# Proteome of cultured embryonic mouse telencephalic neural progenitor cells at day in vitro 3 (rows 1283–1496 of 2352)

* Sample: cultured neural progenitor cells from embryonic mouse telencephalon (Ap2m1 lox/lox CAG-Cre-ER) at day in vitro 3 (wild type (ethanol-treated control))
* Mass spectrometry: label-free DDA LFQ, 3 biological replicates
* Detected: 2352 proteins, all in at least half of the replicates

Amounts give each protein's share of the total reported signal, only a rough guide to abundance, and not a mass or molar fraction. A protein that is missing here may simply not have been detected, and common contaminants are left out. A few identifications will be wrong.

* Gmppb Mannose-1-phosphate guanylyltransferase catalytic subunit beta [Q8BTZ7]: 64 ppm
* Gaa Lysosomal alpha-glucosidase [P70699]: 64 ppm
* Rab2a/Rab2b Ras-related protein Rab-2A [P53994]: 64 ppm
* Hgs Hepatocyte growth factor-regulated tyrosine kinase substrate [Q99LI8]: 64 ppm
* Srp9 Signal recognition particle 9 kDa protein [P49962]: 64 ppm
* Elp3 Elongator complex protein 3 [Q9CZX0]: 64 ppm
* Sfr1 Swi5-dependent recombination DNA repair protein 1 homolog [Q8BP27]: 64 ppm
* Snrpc U1 small nuclear ribonucleoprotein C [Q62241]: 63 ppm
* C1qbp Complement component 1 Q subcomponent-binding protein, mitochondrial [O35658]: 63 ppm
* Ik Protein Red [Q9Z1M8]: 63 ppm
* Gorasp2 Golgi reassembly-stacking protein 2 [Q99JX3]: 63 ppm
* Snca Alpha-synuclein [O55042]: 63 ppm
* Seh1l Nucleoporin SEH1 [Q8R2U0]: 63 ppm
* Psmg1 Proteasome assembly chaperone 1 [Q9JK23]: 63 ppm
* Cops8 COP9 signalosome complex subunit 8 [Q8VBV7]: 63 ppm
* Alg2 Alpha-1,3/1,6-mannosyltransferase ALG2 [Q9DBE8]: 62 ppm
* Snx5 Sorting nexin-5 [Q9D8U8]: 62 ppm
* Gfus GDP-L-fucose synthase [P23591]: 62 ppm
* Sf3b4 Splicing factor 3B subunit 4 [Q8QZY9]: 62 ppm
* Pdxk Pyridoxal kinase [Q8K183]: 62 ppm
* Ncdn Neurochondrin [Q9Z0E0]: 62 ppm
* Cab39 Calcium-binding protein 39 [Q06138]: 62 ppm
* Swi5 DNA repair protein SWI5 homolog [Q8K3D3]: 62 ppm
* Arfgef2 Brefeldin A-inhibited guanine nucleotide-exchange protein 2 [A2A5R2]: 62 ppm
* Vps26a Vacuolar protein sorting-associated protein 26A [P40336]: 62 ppm
* Oxct1 Succinyl-CoA:3-ketoacid coenzyme A transferase 1, mitochondrial [Q9D0K2]: 62 ppm
* Anapc5 Anaphase-promoting complex subunit 5 [Q8BTZ4]: 61 ppm
* Rpl22l1 Ribosomal protein eL22-like 1 [Q9D7S7]: 61 ppm
* Ate1 Arginyl-tRNA--protein transferase 1 [Q9Z2A5]: 61 ppm
* Cmas N-acylneuraminate cytidylyltransferase [Q99KK2]: 61 ppm
* Ppm1b Protein phosphatase 1B [P36993]: 61 ppm
* Asrgl1 Isoaspartyl peptidase/L-asparaginase [Q8C0M9]: 61 ppm
* Glud1 Glutamate dehydrogenase 1, mitochondrial [P26443]: 61 ppm
* Rab7a Ras-related protein Rab-7a [P51150]: 61 ppm
* Ak1 Adenylate kinase isoenzyme 1 [Q9R0Y5]: 61 ppm
* Vrk1 Serine/threonine-protein kinase VRK1 [Q80X41]: 61 ppm
* Alad Delta-aminolevulinic acid dehydratase [P10518]: 61 ppm
* RtcA RNA 3'-terminal phosphate cyclase [Q9D7H3]: 60 ppm
* Gsr Glutathione reductase, mitochondrial [P47791]: 60 ppm
* Atp6v1f V-type proton ATPase subunit F [Q9D1K2]: 60 ppm
* Dhx36 ATP-dependent DNA/RNA helicase DHX36 [Q8VHK9]: 60 ppm
* Col4a1 Collagen alpha-1(IV) chain [P02463]: 60 ppm
* Hprt1 Hypoxanthine-guanine phosphoribosyltransferase [P00493]: 60 ppm
* Grhpr Glyoxylate reductase/hydroxypyruvate reductase [Q91Z53]: 59 ppm
* Usp10 Ubiquitin carboxyl-terminal hydrolase 10 [P52479]: 59 ppm
* Snx6 Sorting nexin-6 [Q6P8X1]: 59 ppm
* Hspa4l Heat shock 70 kDa protein 4L [P48722]: 59 ppm
* Rbm17 Splicing factor 45 [Q8JZX4]: 59 ppm
* Eif4g3 Eukaryotic translation initiation factor 4 gamma 3 [Q80XI3]: 59 ppm
* Aarsd1 Alanyl-tRNA editing protein Aarsd1 [Q3THG9]: 59 ppm
* Strn4 Striatin-4 [P58404]: 59 ppm
* Rps6ka3 Ribosomal protein S6 kinase alpha-3 [P18654]: 59 ppm
* Cherp Calcium homeostasis endoplasmic reticulum protein [Q8CGZ0]: 59 ppm
* Rbm12 RNA-binding protein 12 [Q8R4X3]: 59 ppm
* Larp1 La-related protein 1 [Q6ZQ58]: 59 ppm
* Crk Adapter molecule crk [Q64010]: 59 ppm
* Prkar1a cAMP-dependent protein kinase type I-alpha regulatory subunit [Q9DBC7]: 59 ppm
* Septin8 Septin-8 [Q8CHH9]: 59 ppm
* Cpsf2 Cleavage and polyadenylation specificity factor subunit 2 [O35218]: 59 ppm
* Acss2 Acetyl-coenzyme A synthetase, cytoplasmic [Q9QXG4]: 59 ppm
* Lrrc40 Leucine-rich repeat-containing protein 40 [Q9CRC8]: 58 ppm
* Arhgef7 Rho guanine nucleotide exchange factor 7 [Q9ES28]: 58 ppm
* Otud4 OTU domain-containing protein 4 [B2RRE7]: 58 ppm
* Map1s Microtubule-associated protein 1S [Q8C052]: 58 ppm
* Lrp1 Prolow-density lipoprotein receptor-related protein 1 [Q91ZX7]: 58 ppm
* Map2k6 Dual specificity mitogen-activated protein kinase kinase 6 [P70236]: 58 ppm
* Hist1h2bp/H2bc12/H2bc3/… Histone H2B type 1-P [Q8CGP2]: 58 ppm
* Ap3m1 AP-3 complex subunit mu-1 [Q9JKC8]: 58 ppm
* Hdgfl2 Hepatoma-derived growth factor-related protein 2 [Q3UMU9]: 57 ppm
* Ufm1 Ubiquitin-fold modifier 1 [P61961]: 57 ppm
* Cluh Clustered mitochondria protein homolog [Q5SW19]: 57 ppm
* Rnf2 E3 ubiquitin-protein ligase RING2 [Q9CQJ4]: 57 ppm
* Polr2a DNA-directed RNA polymerase II subunit RPB1 [P08775]: 57 ppm
* Apeh Acylamino-acid-releasing enzyme [Q8R146]: 57 ppm
* Ppp6c Serine/threonine-protein phosphatase 6 catalytic subunit [Q9CQR6]: 57 ppm
* Oga Protein O-GlcNAcase [Q9EQQ9]: 57 ppm
* Fbxo22 F-box only protein 22 [Q78JE5]: 57 ppm
* Lman1 Protein ERGIC-53 [Q9D0F3]: 57 ppm
* Rab6a Ras-related protein Rab-6A [P35279]: 57 ppm
* Sms Spermine synthase [P97355]: 57 ppm
* Dctn4 Dynactin subunit 4 [Q8CBY8]: 57 ppm
* Dnph1 5-hydroxymethyl-dUMP N-hydrolase [Q80VJ3]: 56 ppm
* Ilkap Integrin-linked kinase-associated serine/threonine phosphatase 2C [Q8R0F6]: 56 ppm
* Nr2f1 COUP transcription factor 1 [Q60632]: 56 ppm
* Akr7a2 Aflatoxin B1 aldehyde reductase member 2 [Q8CG76]: 56 ppm
* Ado 2-aminoethanethiol dioxygenase [Q6PDY2]: 56 ppm
* Srp54 Signal recognition particle subunit SRP54 [P14576]: 56 ppm
* Pdcl3 Phosducin-like protein 3 [Q8BVF2]: 56 ppm
* Arih1 E3 ubiquitin-protein ligase ARIH1 [Q9Z1K5]: 56 ppm
* Nub1 NEDD8 ultimate buster 1 [P54729]: 56 ppm
* Fam114a1 Protein Noxp20 [Q9D281]: 56 ppm
* Nup214 Nuclear pore complex protein Nup214 [Q80U93]: 56 ppm
* Vapa Vesicle-associated membrane protein-associated protein A [Q9WV55]: 56 ppm
* Nt5c 5'(3')-deoxyribonucleotidase, cytosolic type [Q9JM14]: 55 ppm
* Hspbp1 Hsp70-binding protein 1 [Q99P31]: 55 ppm
* Rbbp9 Serine hydrolase RBBP9 [O88851]: 55 ppm
* Grn Progranulin [P28798]: 55 ppm
* Mcmbp Mini-chromosome maintenance complex-binding protein [Q8R3C0]: 55 ppm
* Smarca5 SWI/SNF-related matrix-associated actin-dependent regulator of chromatin subfamily A member 5 [Q91ZW3]: 55 ppm
* Ufc1 Ubiquitin-fold modifier-conjugating enzyme 1 [Q9CR09]: 55 ppm
* Ppp1cc Serine/threonine-protein phosphatase PP1-gamma catalytic subunit [P63087]: 55 ppm
* Msh6 DNA mismatch repair protein Msh6 [P54276]: 55 ppm
* Enah Protein enabled homolog [Q03173]: 55 ppm
* Tmem263 Transmembrane protein 263 [Q9DAM7]: 54 ppm
* Irf2bpl Probable E3 ubiquitin-protein ligase IRF2BPL [Q8K3X4]: 54 ppm
* Cpsf7 Cleavage and polyadenylation specificity factor subunit 7 [Q8BTV2]: 54 ppm
* Ppp1r12a Protein phosphatase 1 regulatory subunit 12A [Q9DBR7]: 54 ppm
* Nxn Nucleoredoxin [P97346]: 54 ppm
* Nudt11/Nudt10 Diphosphoinositol polyphosphate phosphohydrolase 3-beta [P0C028]: 54 ppm
* Gtf2f2 General transcription factor IIF subunit 2 [Q8R0A0]: 54 ppm
* Pdlim4 PDZ and LIM domain protein 4 [P70271]: 54 ppm
* Ubfd1 Ubiquitin domain-containing protein UBFD1 [Q78JW9]: 54 ppm
* Cul5 Cullin-5 [Q9D5V5]: 54 ppm
* Rbm4 RNA-binding protein 4 [Q8C7Q4]: 54 ppm
* Supt6h Transcription elongation factor SPT6 [Q62383]: 54 ppm
* Map7d1 MAP7 domain-containing protein 1 [A2AJI0]: 54 ppm
* Ppp4r3a Serine/threonine-protein phosphatase 4 regulatory subunit 3A [Q6P2K6]: 54 ppm
* Gnai2 Guanine nucleotide-binding protein G(i) subunit alpha-2 [P08752]: 54 ppm
* Erp44 Endoplasmic reticulum resident protein 44 [Q9D1Q6]: 54 ppm
* Q91V76 Ester hydrolase C11orf54 homolog: 53 ppm
* Gdap1l1 Ganglioside-induced differentiation-associated protein 1-like 1 [Q8VE33]: 53 ppm
* Spag7 Sperm-associated antigen 7 [Q7TNE3]: 53 ppm
* Wbp11 WW domain-binding protein 11 [Q923D5]: 53 ppm
* Arhgef2 Rho guanine nucleotide exchange factor 2 [Q60875]: 53 ppm
* Tmod3 Tropomodulin-3 [Q9JHJ0]: 53 ppm
* Oxsr1 Serine/threonine-protein kinase OSR1 [Q6P9R2]: 52 ppm
* Ppp3r1 Calcineurin subunit B type 1 [Q63810]: 52 ppm
* Cast Calpastatin [P51125]: 52 ppm
* Nup160 Nuclear pore complex protein Nup160 [Q9Z0W3]: 52 ppm
* Agfg1 Arf-GAP domain and FG repeat-containing protein 1 [Q8K2K6]: 52 ppm
* Tbl1xr1 F-box-like/WD repeat-containing protein TBL1XR1 [Q8BHJ5]: 52 ppm
* Nup54 Nuclear pore complex protein Nup54 [Q8BTS4]: 52 ppm
* Hsbp1 Heat shock factor-binding protein 1 [Q9CQZ1]: 52 ppm
* Ppp3cb Serine/threonine-protein phosphatase 2B catalytic subunit beta isoform [P48453]: 52 ppm
* Qrich1 Transcriptional regulator QRICH1 [Q3UA37]: 52 ppm
* Wdr43 WD repeat-containing protein 43 [Q6ZQL4]: 52 ppm
* Stam Signal transducing adapter molecule 1 [P70297]: 52 ppm
* Eea1 Early endosome antigen 1 [Q8BL66]: 52 ppm
* Papola Poly(A) polymerase alpha [Q61183]: 51 ppm
* Parva Alpha-parvin [Q9EPC1]: 51 ppm
* Tra2a Transformer-2 protein homolog alpha [Q6PFR5]: 51 ppm
* Birc6 Dual E2 ubiquitin-conjugating enzyme/E3 ubiquitin-protein ligase BIRC6 [O88738]: 51 ppm
* Gstm2 Glutathione S-transferase Mu 2 [P15626]: 51 ppm
* Ndrg1 Protein NDRG1 [Q62433]: 51 ppm
* Slc3a2 Amino acid transporter heavy chain SLC3A2 [P10852]: 51 ppm
* Dcaf8 DDB1- and CUL4-associated factor 8 [Q8N7N5]: 51 ppm
* Cyria CYFIP-related Rac1 interactor A [Q8BHZ0]: 50 ppm
* Stub1 E3 ubiquitin-protein ligase CHIP [Q9WUD1]: 50 ppm
* Wdr12 Ribosome biogenesis protein WDR12 [Q9JJA4]: 50 ppm
* Spag9 C-Jun-amino-terminal kinase-interacting protein 4 [Q58A65]: 50 ppm
* Ctnnb1 Catenin beta-1 [Q02248]: 50 ppm
* Lmnb2 Lamin-B2 [P21619]: 50 ppm
* Fam98a Protein FAM98A [Q3TJZ6]: 50 ppm
* Lsm3 U6 snRNA-associated Sm-like protein LSm3 [P62311]: 50 ppm
* Tubg1/Tubg2 Tubulin gamma-1 chain [P83887]: 50 ppm
* Klc2 Kinesin light chain 2 [O88448]: 50 ppm
* Ogfr Opioid growth factor receptor [Q99PG2]: 50 ppm
* Prpf31 U4/U6 small nuclear ribonucleoprotein Prp31 [Q8CCF0]: 50 ppm
* Prkar2a cAMP-dependent protein kinase type II-alpha regulatory subunit [P12367]: 50 ppm
* Nampt Nicotinamide phosphoribosyltransferase [Q99KQ4]: 50 ppm
* Actr1b Beta-centractin [Q8R5C5]: 50 ppm
* Selenoh Selenoprotein H [Q3UQA7]: 50 ppm
* Naa25 N-alpha-acetyltransferase 25, NatB auxiliary subunit [Q8BWZ3]: 49 ppm
* Fkbp9 Peptidyl-prolyl cis-trans isomerase FKBP9 [Q9Z247]: 49 ppm
* Fip1l1 Pre-mRNA 3'-end-processing factor FIP1 [Q9D824]: 49 ppm
* Eif2b1 Translation initiation factor eIF2B subunit alpha [Q99LC8]: 49 ppm
* Ppp5c Serine/threonine-protein phosphatase 5 [Q60676]: 49 ppm
* Nudt3 Diphosphoinositol polyphosphate phosphohydrolase 1 [Q9JI46]: 49 ppm
* Cdkn1c Cyclin-dependent kinase inhibitor 1C [P49919]: 49 ppm
* Rrbp1 Ribosome-binding protein 1 [Q99PL5]: 49 ppm
* Zcchc8 Zinc finger CCHC domain-containing protein 8 [Q9CYA6]: 49 ppm
* Pum1 Pumilio homolog 1 [Q80U78]: 49 ppm
* Aldh16a1 Aldehyde dehydrogenase family 16 member A1 [Q571I9]: 49 ppm
* Golph3 Golgi phosphoprotein 3 [Q9CRA5]: 48 ppm
* Hspa1a/Hspa1b Heat shock 70 kDa protein 1A [Q61696]: 48 ppm
* Txlna Alpha-taxilin [Q6PAM1]: 48 ppm
* Tnpo2 Transportin-2 [Q99LG2]: 48 ppm
* Mbd3 Methyl-CpG-binding domain protein 3 [Q9Z2D8]: 48 ppm
* Cstf3 Cleavage stimulation factor subunit 3 [Q99LI7]: 48 ppm
* Lsm14a Protein LSM14 homolog A [Q8K2F8]: 48 ppm
* Nt5c3b 7-methylguanosine phosphate-specific 5'-nucleotidase [Q3UFY7]: 48 ppm
* Twf2 Twinfilin-2 [Q9Z0P5]: 48 ppm
* Cdc73 Parafibromin [Q8JZM7]: 48 ppm
* Atp5po ATP synthase peripheral stalk subunit OSCP, mitochondrial [Q9DB20]: 48 ppm
* Glb1 Beta-galactosidase [P23780]: 47 ppm
* Ppp2r1b Serine/threonine-protein phosphatase 2A 65 kDa regulatory subunit A beta isoform [Q7TNP2]: 47 ppm
* Ube2c Ubiquitin-conjugating enzyme E2 C [Q9D1C1]: 47 ppm
* Mtor Serine/threonine-protein kinase mTOR [Q9JLN9]: 47 ppm
* Bacc1 BPTF-associated chromatin complex component 1 [Q9DCT6]: 47 ppm
* Rnps1 RNA-binding protein with serine-rich domain 1 [Q99M28]: 47 ppm
* Akt1 RAC-alpha serine/threonine-protein kinase [P31750]: 47 ppm
* Actr10 Actin-related protein 10 [Q9QZB7]: 47 ppm
* Snap91 Clathrin coat assembly protein AP180 [Q61548]: 47 ppm
* Slc25a5 ADP/ATP translocase 2 [P51881]: 47 ppm
* Osbp Oxysterol-binding protein 1 [Q3B7Z2]: 47 ppm
* Cbfb Core-binding factor subunit beta [Q08024]: 47 ppm
* Pwp1 Periodic tryptophan protein 1 homolog [Q99LL5]: 46 ppm
* Tbcd Tubulin-specific chaperone D [Q8BYA0]: 46 ppm
* Ptk2 Focal adhesion kinase 1 [P34152]: 46 ppm
* Camk2d Calcium/calmodulin-dependent protein kinase type II subunit delta [Q6PHZ2]: 46 ppm
* Acsbg1 Long-chain-fatty-acid--CoA ligase ACSBG1 [Q99PU5]: 46 ppm
* Rab14 Ras-related protein Rab-14 [Q91V41]: 46 ppm
* Arl8a ADP-ribosylation factor-like protein 8A [Q8VEH3]: 46 ppm
* Pip4k2b Phosphatidylinositol 5-phosphate 4-kinase type-2 beta [Q80XI4]: 46 ppm
* Pak3 Serine/threonine-protein kinase PAK 3 [Q61036]: 46 ppm
* Nudt16l1 Tudor-interacting repair regulator protein [Q8VHN8]: 46 ppm
* Rpa3 Replication protein A 14 kDa subunit [Q9CQ71]: 45 ppm
* Ptprz1 Receptor-type tyrosine-protein phosphatase zeta [B9EKR1]: 45 ppm
* Phf6 PHD finger protein 6 [Q9D4J7]: 45 ppm
* Pgam5 Serine/threonine-protein phosphatase PGAM5, mitochondrial [Q8BX10]: 45 ppm
* Map2k4 Dual specificity mitogen-activated protein kinase kinase 4 [P47809]: 45 ppm
* Strn Striatin [O55106]: 45 ppm
* Znrd2 Protein ZNRD2 [P56873]: 45 ppm
* Epb41l1 Band 4.1-like protein 1 [Q9Z2H5]: 45 ppm